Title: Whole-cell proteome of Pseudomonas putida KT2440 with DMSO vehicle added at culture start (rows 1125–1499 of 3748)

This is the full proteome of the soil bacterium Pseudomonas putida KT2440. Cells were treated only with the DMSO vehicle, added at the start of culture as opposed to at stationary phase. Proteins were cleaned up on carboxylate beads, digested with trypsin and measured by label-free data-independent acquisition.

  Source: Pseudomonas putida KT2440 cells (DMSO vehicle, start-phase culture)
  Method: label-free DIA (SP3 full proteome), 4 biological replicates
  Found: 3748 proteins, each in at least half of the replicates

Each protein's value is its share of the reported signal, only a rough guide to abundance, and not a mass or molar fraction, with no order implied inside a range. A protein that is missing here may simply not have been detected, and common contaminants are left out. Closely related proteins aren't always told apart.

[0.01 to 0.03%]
Gene	Protein
aacs	Acetoacetyl-coenzyme A synthetase
acsA2	Acetyl-coenzyme A synthetase 2
allA	Ureidoglycolate lyase
alr	Broad specificity amino-acid racemase
amiC	N-acetylmuramoyl-L-alanine amidase
amiD	1,6-anhydro-N-acetylmuramyl-L-alanine amidase
anmK	Anhydro-N-acetylmuramic acid kinase
apaG	Protein ApaG
apaH	Bis(5'-nucleosyl)-tetraphosphatase, symmetrical
apeB	Probable M18 family aminopeptidase 2
apt	Adenine phosphoribosyltransferase
argA	Amino-acid acetyltransferase
aroK	Shikimate kinase
aruI	2-ketoarginine decarboxylase AruI
aspA	Aspartate ammonia-lyase
astD	N-succinylglutamate 5-semialdehyde dehydrogenase
atoB	3-oxoadipate CoA-transferase
betA	Oxygen-dependent choline dehydrogenase
betB	Betaine aldehyde dehydrogenase
bioA	Adenosylmethionine-8-amino-7-oxononanoate aminotransferase
bioD	ATP-dependent dethiobiotin synthetase BioD
bkdAA	2-oxoisovalerate dehydrogenase subunit alpha
cadA-II	Cadmium translocating P-type ATPase
catA-II	catechol 1,2-dioxygenase
catC	Muconolactone Delta-isomerase
cigR	Integral membrane protein
cmaX	CmaX protein
cmk	Cytidylate kinase
cmoA	Carboxy-S-adenosyl-L-methionine synthase
cmoB	tRNA U34 carboxymethyltransferase
cmoM	tRNA 5-carboxymethoxyuridine methyltransferase
cobO	Corrinoid adenosyltransferase
colR	DNA-binding response regulator
copB-II	Copper resistance protein B
coq7	3-demethoxyubiquinol 3-hydroxylase
cra	Catabolite repressor-activator, DNA-binding transcriptional dual regulator
cyaY	Iron-sulfur cluster assembly protein CyaY
cysE	serine O-acetyltransferase
czcR-I	Two component heavy metal response regulator
dacB	D-alanyl-D-alanine carboxypeptidase
dapE	Succinyl-diaminopimelate desuccinylase
darP	Dual-action ribosomal maturation protein DarP
davA	5-aminopentanamidase
dfp	Coenzyme A biosynthesis bifunctional protein CoaBC
dld2	D-lactate dehydrogenase
dnaEA	DNA polymerase III subunit alpha
dppB	Dipeptide ABC transporter-putative membrane subunit
dsbC	Thiol:disulfide interchange protein
dsbG	Thiol:disulfide interchange protein
dusA	tRNA-dihydrouridine(20/20a) synthase
dut	Deoxyuridine 5'-triphosphate nucleotidohydrolase
fadD-II	Long-chain-fatty-acid/CoA ligase
fadH	2,4-dienoyl-CoA reductase
fkpB	Peptidyl-prolyl cis-trans isomerase
flgI	Flagellar P-ring protein
flgL	Flagellar hook-associated protein FlgL
fliD	Flagellar hook-associated protein 2
fliL	Flagellar protein FliL
fliS	Flagellar secretion chaperone FliS
fmt	Methionyl-tRNA formyltransferase
folB	7,8-dihydroneopterin aldolase
folC	Dihydrofolate synthase/folylpolyglutamate synthase
folE1	GTP cyclohydrolase 1 1
folP	Dihydropteroate synthase
ftsE	Cell division ATP-binding protein FtsE
ftsI	Peptidoglycan D,D-transpeptidase FtsI
galE	UDP-glucose 4-epimerase
ghrB	2-ketoaldonate reductase / hydroxypyruvate/glyoxylate reductase
glnL	histidine kinase
gltR-II	DNA-binding response regulator
glxR	Tartronate semialdehyde reductase
glyA1	Serine hydroxymethyltransferase 1
gmhB	D-glycero-beta-D-manno-heptose-1,7-bisphosphate 7-phosphatase
gmk	Guanylate kinase
had	(S)-2-haloacid dehalogenase
hemE	Uroporphyrinogen decarboxylase
hemH	Ferrochelatase
hisH	Imidazole glycerol phosphate synthase subunit HisH
hisP	Histidine lysine / arginine / ornithine ABC transporter-ATP binding subunit
hrpB	ATP-dependent helicase HrpB
hsdM	site-specific DNA-methyltransferase (adenine-specific)
hsdR	Type I restriction enzyme EcoAI R protein
ihfB	Integration host factor subunit beta
ispH	4-hydroxy-3-methylbut-2-enyl diphosphate reductase
kguE	Epimerase
ldcC	Lysine decarboxylase
liuC	Methylglutaconyl-CoA hydratase
lnt	Apolipoprotein N-acyltransferase
lpd	Dihydrolipoyl dehydrogenase
lpxA	Acyl-[acyl-carrier-protein]--UDP-N-acetylglucosamine O-acyltransferase
maa	Maltose acetyltransferase
mcpG	Methyl-accepting chemotaxis protein McpG
mcpP	Methyl-accepting chemotaxis protein McpP
mcpS	Methyl-accepting chemotaxis protein McpS
metN1	Methionine import ATP-binding protein MetN 1
metXS	Homoserine O-succinyltransferase
mlaF	Phospholipid ABC transporter ATP-binding subunit
mnaT	L-amino acid N-acyltransferase
mnmG	tRNA uridine 5-carboxymethylaminomethyl modification enzyme MnmG
motB	Flagellar motor rotation protein
mpl	UDP-N-acetylmuramate--L-alanyl-gamma-D-glutamyl-meso-2,6-diaminoheptandioate ligase
mqo3	Probable malate:quinone oxidoreductase 3
mrcA	Penicillin-binding protein 1A
mscL	Large-conductance mechanosensitive channel
mupP	N-acetylmuramic acid 6-phosphate phosphatase
murU	N-acetylmuramate alpha-1-phosphate uridylyltransferase
mutS	DNA mismatch repair protein MutS
mvaB	hydroxymethylglutaryl-CoA lyase
nagZ	Beta-hexosaminidase
nuoA	NADH-quinone oxidoreductase subunit A
nuoM	NADH-quinone oxidoreductase subunit M
orn	Oligoribonuclease
pcaF-I	3-oxoadipyl-CoA thiolase
pcaI	3-oxoadipate CoA-transferase
pcaK	4-hydroxybenzoate transporter
pdxB	Erythronate-4-phosphate dehydrogenase
pgi2	Glucose-6-phosphate isomerase 2
phoB	Phosphate regulon transcriptional regulatory protein PhoB
polA	DNA polymerase I
potA	Spermidine/putrescine import ATP-binding protein PotA
ppgL	L-alpha-hydroxyglutaric acid gamma-lactonase
PP_0002	Uncharacterized protein PP_0002
PP_0020	Uncharacterized protein
PP_0052	Beta-lactamase domain protein, putative hydrolase
PP_0058	1-acyl-sn-glycerol-3-phosphate acyltransferase
PP_0088	Alkanal monooxygenase
PP_0111	Electron transport protein SCO1/SenC
PP_0129	GGDEF domain protein
PP_0139	Lipoprotein
PP_0165	GGDEF domain protein
PP_0173	Transcriptional factor-related protein
PP_0183	Glutathione S-transferase
PP_0333	Putative ATP-dependent zinc protease domain-containing protein
PP_0354	CBS domain protein
PP_0386	Sensory box protein
PP_0501	NAD-dependent epimerase/dehydratase family protein
PP_0508	Zinc-binding protein
PP_0521	Solute-binding protein family 3/N-terminal domain-containing protein
PP_0536	Hemerythrin-like domain-containing protein
PP_0587	3-phosphoglycerate kinase
PP_0692	CreA protein
PP_0693	Chromosome partitioning protein ParA
PP_0707	Membrane protein
PP_0725	Conserved hypothetical TPR repeat protein
PP_0747	Hypoxanthine-guanine phosphoribosyltransferase
PP_0756	Phospholipid/glycerol acyltransferase domain-containing protein
PP_0768	Response regulator/TPR domain protein
PP_0790	Inner membrane protein AmpE
PP_0803	Membrane fusion protein (MFP) family protein
PP_0855	Ancillary SecYEG translocon subunit
PP_0858	Methionine/glutamine aminotransferase
PP_0859	Ketoglutaramate omega-amidase
PP_0893	ThiJ/PfpI family protein
PP_0919	ATPase
PP_0939	Carbon-nitrogen hydrolase family protein
PP_0973	Nucleoid-associated protein PP_0973
PP_0983	LPS export ABC transporter permease LptG
PP_1058	Glycosyl transferase family 51 domain-containing protein
PP_1060	Glutamate synthase, large subunit
PP_1104	AotO-related protein
PP_1119	UPF0225 protein PP_1119
PP_1134	NAD(P)/FAD-dependent oxidoreductase
PP_1135	Lipoprotein
PP_1191	S4 domain protein
PP_1202	Phosphatidylglycerol lysyltransferase
PP_1214	Probable transcriptional regulatory protein PP_1214
PP_1274	Oxidoreductase, short-chain dehydrogenase/reductase family
PP_1348	MutT/nudix family protein/thiamine-phosphate pyrophosphorylase
PP_1353	Small-conductance mechanosensitive channel
PP_1397	Uncharacterized protein
PP_1412	3-hydroxyisobutyryl-CoA hydrolase
PP_1454	Gamma carbonic anhydrase family protein
PP_1494	Response regulator/GGDEF domain protein
PP_1499	Flavohemoglobin expression-modulating QEGLA motif protein
PP_1549	Transcriptional regulator, Cro/CI family
PP_1622	Metallopeptidase, M23B subfamily
PP_1643	DUF2069 domain-containing protein
PP_1646	Thioredoxin
PP_1660	Sorbitol dehydrogenase
PP_1686	Glutathione peroxidase
PP_1721	Phosphoserine phosphatase
PP_1790	Acylneuraminate cytidylyltransferase
PP_1821	Glutathione S-transferase family protein
PP_1849	Uncharacterized protein
PP_1876	ATP/GTP-binding protein of the AAA+ family
PP_1910	Large ribosomal RNA subunit accumulation protein YceD
PP_1958	Uncharacterized protein
PP_1964	dGMP, dTMP, dhydroxyCMP kinase
PP_1970	Lipoprotein
PP_1983	PAS/PAC/GAF sensor-containing diguanylate cyclase/phosphodiesterase
PP_1987	Methlytransferase, UbiE/COQ5 family
PP_2059	UPF0337 protein PP_2059
PP_2111	Aerotaxis receptor
PP_2128	CheV-like chemotaxis protein
PP_2130	Soluble lytic transglycosylase
PP_2144	Transcriptional regulator, TetR family
PP_2147	Peptidoglycan-binding protein CsiV
PP_2166	Anti-anti-sigma factor
PP_2195	Putrescine-binding periplasmic protein
PP_2332	Putative ATP-dependent zinc protease domain-containing protein
PP_2356	histidine kinase
PP_2358	Type 1 pili subunit CsuA/B protein
PP_2422	Carboxymuconolactone decarboxylase-like domain-containing protein
PP_2491	ThiJ/PfpI family protein
PP_2662	Porin domain-containing protein
PP_2687	DUF403 domain-containing protein
PP_2708	Thermostable hemolysin
PP_2711	Oxidoreductase, short-chain dehydrogenase/reductase family
PP_2827	Alcohol dehydrogenase, zinc-containing
PP_2891	Acetyltransferase, GNAT family
PP_2930	L-serine dehydratase
PP_2944	histidine kinase
PP_2945	histidine kinase
PP_2950	Nuclear transport factor 2 family protein
PP_3024	ATP-binding protein
PP_3091	ImcF-like family protein
PP_3128	Exopolysaccharide biosynthesis/transport protein
PP_3136	Serine acetyltransferase
PP_3138	VirK domain protein
PP_3141	Glycosyl transferase, WecB/TagA/CpsF family
PP_3148	Glutamine synthetase
PP_3155	Outer membrane ferric siderophore receptor
PP_3156	Universal stress protein family
PP_3230	Phosphoribosyl transferase domain protein
PP_3248	Dyp-type peroxidase family protein
PP_3326	DUF4198 domain-containing protein
PP_3383	Gluconate 2-dehydrogenase flavoprotein subunit
PP_3406	Acetyltransferase, GNAT family
PP_3415	Transcriptional regulator, LacI family
PP_3419	Sigma-54 dependent transcriptional regulator/response regulator
PP_3484	Response regulator receiver protein
PP_3504	DUF1652 domain-containing protein
PP_3558	Amino acid transporter, periplasmic amino acid-binding protein
PP_3612	TonB-dependent receptor
PP_3680	OLD protein-like TOPRIM domain-containing protein
PP_3706	ATP-grasp fold RimK-type domain-containing protein
PP_3720	NAD(P)H quinone oxidoreductase
PP_3758	histidine kinase
PP_3782	Carrier domain-containing protein
PP_3806	Hydrolase, isochorismatase family
PP_3822	Cytochrome c family protein
PP_3954	C4-dicarboxylate ABC transporter
PP_3995	Sulfurtransferase complex subunit TusB
PP_4063	Long-chain-fatty-acid-CoA ligase
PP_4104	Glutathione S-transferase family protein
PP_4154	Class 3 aminotransferase
PP_4268	Nucleoid-associated protein PP_4268
PP_4295	TetR family transcriptional regulator
PP_4311	D-amino acid dehydrogenase 2 small subunit
PP_4313	Peptidyl-prolyl cis-trans isomerase
PP_4336	Flagellar motor rotation protein
PP_4363	Sensor histidine kinase/response regulator
PP_4399	Glutamine synthetase
PP_4428	Amino acid ABC transporter, periplasmic amino acid-binding protein
PP_4432	Xaa-Pro aminopeptidase
PP_4460	Transcriptional regulator, LysR family
PP_4503	DNA-binding response regulator
PP_4517	YecA family protein
PP_4523	Agmatinase
PP_4528	Transcriptional regulator
PP_4542	ABC transporter, ATP-binding protein/permease protein
PP_4554	Activator of Hsp90 ATPase homologue 1-like C-terminal domain-containing protein
PP_4563	RNA-binding domain-containing protein
PP_4574	VWA domain-containing protein
PP_4586	M61 glycyl aminopeptidase
PP_4602	Transcriptional regulator, AraC family
PP_4633	SMc04008-like domain-containing protein
PP_4669	OmpA family protein
PP_4682	Uncharacterized protein
PP_4685	TfoX C-terminal domain-containing protein
PP_4689	Heme/hemin ABC transporter, periplasmic heme/hemin-binding protein
PP_4776	AsnC family transcriptional regulator
PP_4798	Membrane-bound lytic murein transglycosylase
PP_4802	UPF0250 protein PP_4802
PP_4871	Cytokinin riboside 5'-monophosphate phosphoribohydrolase
PP_4906	HDOD domain-containing protein
PP_4911	ABC-type transport auxiliary lipoprotein component domain-containing protein
PP_4938	Glycosyl transferase
PP_4949	Peptidase, TldD/PmbA family
PP_5038	Lipoprotein SmpA/OmlA domain-containing protein
PP_5070	ParA family protein
PP_5112	Processin peptidase
PP_5113	Predicted Zn-dependent peptidases
PP_5114	Ribosomal RNA small subunit methyltransferase D
PP_5154	Oxidoreductase, FAD-binding
PP_5202	Cell division protein ZapA
PP_5205	EVE domain-containing protein
PP_5226	Lipoprotein, Lppl family
PP_5252	Amidohydrolase 3 domain-containing protein
PP_5273	Oxidoreductase
PP_5279	(S)-ureidoglycine aminohydrolase cupin domain-containing protein
PP_5332	Putative glucose-6-phosphate 1-epimerase
PP_5378	Metal-binding protein
PP_5550	DUF4325 domain-containing protein
PP_5551	Uncharacterized protein
PP_5643	Uncharacterized protein
PP_5700	Ribosomal subunit interface protein
PP_5732	Metal-binding protein
pqqB	Coenzyme PQQ synthesis protein B
pqqC	Pyrroloquinoline-quinone synthase
prfC	Peptide chain release factor 3
prmA	Ribosomal protein L11 methyltransferase
prmB	Ribosomal protein uL3 glutamine methyltransferase
prpD	2-methylcitrate dehydratase
prpE	Propionyl-CoA synthetase
pta	Phosphate acetyltransferase
pth	Peptidyl-tRNA hydrolase
ptsN	Phosphotransferase system enzyme IIA, regulation of potassium transport
pucM	5-hydroxyisourate hydrolase
purN	Phosphoribosylglycinamide formyltransferase
queD	6-carboxy-5,6,7,8-tetrahydropterin synthase
quiC1	3-dehydroshikimate dehydratase
quiP	Acyl-homoserine lactone acylase QuiP
rbsD	D-ribose pyranase
rfbC	dTDP-4-dehydrorhamnose 3,5-epimerase
rhlB	ATP-dependent RNA helicase RhlB
rhlE-I	ATP-dependent RNA helicase
ribD	Riboflavin biosynthesis protein RibD
rimM	Ribosome maturation factor RimM
rimO	Ribosomal protein uS12 methylthiotransferase RimO
rimP	Ribosome maturation factor RimP
rlmAA	23S rRNA m1G745 methyltransferase
rlmJ	Ribosomal RNA large subunit methyltransferase J
rmd	Oxidoreductase Rmd
rmlC	dTDP-4-dehydrorhamnose 3,5-epimerase
rph	Ribonuclease PH
rsmG	Ribosomal RNA small subunit methyltransferase G
rsmH	Ribosomal RNA small subunit methyltransferase H
rsmI	Ribosomal RNA small subunit methyltransferase I
ruvA	Holliday junction branch migration complex subunit RuvA
sad-I	NAD+-dependent succinate semialdehyde dehydrogenase
sctS	Sulfur compound ABC transporter-permease subunit
selA	L-seryl-tRNA(Sec) selenium transferase
sixA	Phosphohistidine phosphatase SixA
smpB	SsrA-binding protein
sohB	Inner membrane peptidase
soxA	Sarcosine oxidase subunit alpha
sspB	ClpXP protease specificity-enhancing factor
tolR	Tol-Pal system protein TolR
treSB	Maltokinase
trmB	tRNA (guanine-N(7)-)-methyltransferase
trmJ	tRNA (cytidine/uridine-2'-O-)-methyltransferase TrmJ
trmL	tRNA (cytidine(34)-2'-O)-methyltransferase
trx	Thioredoxin
tsaD	tRNA N6-adenosine threonylcarbamoyltransferase
ttg2E	Toluene-tolerance protein
ttg2F	BolA family protein
ttgC	Probable efflux pump outer membrane protein TtgC
ubiB	Probable protein kinase UbiB
ubiD	3-octaprenyl-4-hydroxybenzoate carboxy-lyase
uhpA	DNA-binding response regulator UhpA
uvrA	UvrABC system protein A
uvrY	Two-componenent system BarA/UvrY-regulatory subunit
waaA	3-deoxy-D-manno-octulosonic acid transferase
waaF	ADP-heptose:LPS heptosyltransferase II
xdhA	Xanthine dehydrogenase subunit XdhA
xenA	XenA
yadG	ABC transporter-ATP binding subunit
yajR	Major facilitator superfamily (MFS) profile domain-containing protein
ybaK	Cys-tRNA(Pro)/Cys-tRNA(Cys) deacylase
ybeY	Endoribonuclease YbeY
ybgI	Metal-binding hydrolase-oxidase enzyme
ybiT	ATP-binding component of a transport system
ycaO	Cofactor of beta-methylthiolation of ribosomal protein S12
yceG	Endolytic murein transglycosylase
yciH	Translation-related factor
yciO	Maturation enzyme
ydcP	Peptidase
yegQ	Peptidase
yejA	Microcin C transporter-periplasmic binding protein
ygiF	Thiamine triphosphatase
yhgF	Transcriptional accessory protein
yqeF	Acetyl-CoA acetyltransferase
zinU	P-loop guanosine triphosphatase-dependent zinc chaperone
zwf	Glucose-6-phosphate 1-dehydrogenase